== NCU11324 – PX domain-containing protein in Neurospora crassa ==

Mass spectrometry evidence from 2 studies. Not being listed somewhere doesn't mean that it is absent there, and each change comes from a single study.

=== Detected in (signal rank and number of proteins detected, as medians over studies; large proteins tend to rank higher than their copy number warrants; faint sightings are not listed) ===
  mycelium — #1300 of 3600 (1 study)
  conidia — #1800 of 3600 (1 study)
  cultured cells — #2200 of 3600 (1 study)